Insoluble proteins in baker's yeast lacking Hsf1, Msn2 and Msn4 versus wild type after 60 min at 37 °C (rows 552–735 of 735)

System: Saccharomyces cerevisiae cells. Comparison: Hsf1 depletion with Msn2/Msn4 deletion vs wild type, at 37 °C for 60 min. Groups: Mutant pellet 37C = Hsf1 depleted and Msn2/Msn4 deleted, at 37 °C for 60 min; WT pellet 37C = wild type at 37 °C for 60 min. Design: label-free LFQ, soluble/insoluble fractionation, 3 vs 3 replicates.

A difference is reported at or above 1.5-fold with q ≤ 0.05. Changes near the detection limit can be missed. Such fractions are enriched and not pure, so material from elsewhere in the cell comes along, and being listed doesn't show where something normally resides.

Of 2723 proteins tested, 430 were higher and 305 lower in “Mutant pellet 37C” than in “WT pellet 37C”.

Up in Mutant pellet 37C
symbol,fold,same_direction_in,q
SSU72,2.2-fold,3/3,0.03
VPS74,2.1-fold,3/3,0.008
GPM2,2.1-fold,3/3,0.02
EMW1,2.1-fold,3/3,0.006
ACL4,2.1-fold,3/3,0.02
UBP15,2.1-fold,3/3,0.02
RPT3,2.1-fold,3/3,0.004
ASN1,2.1-fold,3/3,0.002
ENO1,2.1-fold,3/3,0.002
BPL1,2.1-fold,3/3,0.02
IKS1,2.1-fold,3/3,0.02
UFD2,2.1-fold,3/3,0.02
ASN2,2.1-fold,3/3,0.02
CAP2,2.1-fold,3/3,0.006
SKI3,2.1-fold,3/3,0.02
RET2,2.1-fold,3/3,0.01
TRM82,2.1-fold,3/3,0.05
SRB2,2.1-fold,3/3,0.03
CGI121,2-fold,3/3,0.01
ARF2,2-fold,3/3,0.02
PRE6,2-fold,3/3,0.004
CCS1,2-fold,3/3,0.05
BRR2,2-fold,3/3,0.02
CYM1,2-fold,3/3,0.01
GLN1,2-fold,3/3,0.002
UBC7,2-fold,3/3,0.02
SQT1,2-fold,3/3,0.02
YMR315W,2-fold,3/3,0.007
NPA3,2-fold,3/3,0.006
MEF1,2-fold,3/3,0.04
YTA7,2-fold,3/3,0.04
POB3,2-fold,3/3,0.01
PFK2,2-fold,3/3,0.002
VPS5,2-fold,3/3,0.03
YPR148C,2-fold,3/3,0.01
SFA1,2-fold,3/3,0.006
YRF1-8/YRF1-5/YRF1-1/…,2-fold,3/3,0.04
BEM4,1.9-fold,3/3,0.04
CSR1,1.9-fold,3/3,0.01
RPN11,1.9-fold,3/3,0.008
PUP2,1.9-fold,3/3,0.005
APL6,1.9-fold,3/3,0.04
FSH3,1.9-fold,3/3,0.04
YER156C,1.9-fold,3/3,0.009
RNR2,1.9-fold,3/3,0.01
LYS21,1.9-fold,3/3,0.005
SEC14,1.9-fold,3/3,0.004
CDC24,1.9-fold,3/3,0.04
RMD5,1.9-fold,3/3,0.04
PRS5,1.9-fold,3/3,0.005
ARC35,1.9-fold,3/3,0.01
FBA1,1.9-fold,3/3,0.006
AAT2,1.9-fold,3/3,0.005
GND1,1.9-fold,3/3,0.002
MGA2,1.9-fold,3/3,0.04
TUP1,1.9-fold,3/3,0.01
ERG10,1.9-fold,3/3,0.006
SLT2,1.9-fold,3/3,0.01
MSP1,1.9-fold,3/3,0.03
AAH1,1.9-fold,3/3,0.02
ARO1,1.9-fold,3/3,0.004
RPT5,1.9-fold,3/3,0.009
CYS4,1.8-fold,3/3,0.003
GDH1,1.8-fold,3/3,0.009
RTG2,1.8-fold,3/3,0.01
SCL1,1.8-fold,3/3,0.005
FUR1,1.8-fold,3/3,0.01
SPE3,1.8-fold,3/3,0.006
SAM1,1.8-fold,3/3,0.01
ENO2,1.8-fold,3/3,0.006
HOM6,1.8-fold,3/3,0.006
PRE1,1.8-fold,3/3,0.01
MRP8,1.8-fold,3/3,0.03
UBA1,1.8-fold,3/3,0.008
MVD1,1.8-fold,3/3,0.008
APE2,1.8-fold,3/3,0.006
THR1,1.8-fold,3/3,0.02
ADE6,1.8-fold,3/3,0.05
DYS1,1.8-fold,3/3,0.02
SEC27,1.8-fold,3/3,0.006
RPO21,1.8-fold,3/3,0.008
ALD6,1.8-fold,3/3,0.005
PSA1,1.8-fold,3/3,0.005
HIS1,1.7-fold,3/3,0.01
SFB3,1.7-fold,3/3,0.009
ADH1,1.7-fold,3/3,0.006
TKL1,1.7-fold,3/3,0.01
PDC1,1.7-fold,3/3,0.01
TFC7,1.7-fold,3/3,0.04
PTC2,1.7-fold,3/3,0.04
ZWF1,1.7-fold,3/3,0.009
TPI1,1.7-fold,3/3,0.006
SAH1,1.7-fold,3/3,0.01
PUP3,1.7-fold,3/3,0.01
RSC9,1.7-fold,3/3,0.04
PRO3,1.7-fold,3/3,0.04
PRB1,1.7-fold,3/3,0.02
THS1,1.7-fold,3/3,0.01
RPN6,1.7-fold,3/3,0.009
HOM2,1.7-fold,3/3,0.009
PYC2,1.7-fold,3/3,0.01
TRP3,1.7-fold,3/3,0.01
DUS3,1.7-fold,3/3,0.05
FRS1,1.7-fold,3/3,0.02
PRE7,1.7-fold,3/3,0.02
IDI1,1.7-fold,3/3,0.01
FRD1,1.7-fold,3/3,0.01
PRE2,1.7-fold,3/3,0.01
RNA1,1.6-fold,3/3,0.03
SHM2,1.6-fold,3/3,0.02
ASP1,1.6-fold,3/3,0.02
MYO5,1.6-fold,3/3,0.01
RPB2,1.6-fold,3/3,0.007
SNF1,1.6-fold,3/3,0.03
ARO4,1.6-fold,3/3,0.009
CCT2,1.6-fold,3/3,0.01
SFH1,1.6-fold,3/3,0.04
RPN1,1.6-fold,3/3,0.02
ADE13,1.6-fold,3/3,0.02
CIS3,1.6-fold,3/3,0.04
PFK1,1.6-fold,3/3,0.005
SEC24,1.6-fold,3/3,0.01
ACS2,1.6-fold,3/3,0.009
CBK1,1.6-fold,3/3,0.04
HXK2,1.6-fold,3/3,0.03
GCV2,1.6-fold,3/3,0.03
FUM1,1.6-fold,3/3,0.02
TAL1,1.6-fold,3/3,0.009
ERG20,1.6-fold,3/3,0.02
ERG13,1.6-fold,3/3,0.01
GRS1,1.6-fold,3/3,0.01
YDR341C,1.6-fold,3/3,0.05
FRS2,1.5-fold,3/3,0.02
VAS1,1.5-fold,3/3,0.04
AAP1,1.5-fold,3/3,0.03
DPS1,1.5-fold,3/3,0.03
BAT1,1.5-fold,3/3,0.03
GCD10,1.5-fold,3/3,0.05
YMR178W,1.5-fold,3/3,0.04
SCJ1,1.5-fold,3/3,0.05
SPT16,1.5-fold,3/3,0.02
GUA1,1.5-fold,3/3,0.03
SHS1,1.5-fold,3/3,0.02
LSC1,1.5-fold,3/3,0.05
TYS1,1.5-fold,3/3,0.02
GLR1,1.5-fold,3/3,0.03
ALA1,1.5-fold,3/3,0.04

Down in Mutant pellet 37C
gene_name,fold,same_direction_in,q
CYT1,1.6-fold,3/3,0.01
NOP58,1.6-fold,3/3,0.01
RPL28,1.6-fold,3/3,0.008
RPL13B,1.6-fold,3/3,0.04
TPO1,1.6-fold,3/3,0.04
TOH1,1.6-fold,3/3,0.04
GAS3,1.6-fold,3/3,0.02
PET10,1.6-fold,3/3,0.009
NTE1,1.6-fold,3/3,0.03
YME1,1.6-fold,3/3,0.01
RPL8B,1.6-fold,3/3,0.01
RPL11B/RPL11A,1.6-fold,3/3,0.04
VTC5,1.6-fold,3/3,0.05
RPS29A,1.6-fold,3/3,0.05
EPS1,1.6-fold,3/3,0.04
SLA1,1.5-fold,3/3,0.02
PEX30,1.5-fold,3/3,0.03
SSA2,1.5-fold,3/3,0.01
RPL23B/RPL23A,1.5-fold,3/3,0.02
RPL24A,1.5-fold,3/3,0.04
PUF6,1.5-fold,3/3,0.02
GPI16,1.5-fold,3/3,0.05
MAK11,1.5-fold,3/3,0.04
RPS28A/RPS28B,1.5-fold,3/3,0.03
MIS1,1.5-fold,3/3,0.009
RPS1A,1.5-fold,3/3,0.03
LCB2,1.5-fold,3/3,0.04
CLU1,1.5-fold,3/3,0.03
YDR476C,1.5-fold,3/3,0.04
IPI3,1.5-fold,3/3,0.05
UTP18,1.5-fold,3/3,0.04
ERO1,1.5-fold,3/3,0.03
VAC8,1.5-fold,3/3,0.01
RPL1B/RPL1A,1.5-fold,3/3,0.03
SYP1,1.5-fold,3/3,0.03
CIT1,1.5-fold,3/3,0.02
ARX1,1.5-fold,3/3,0.04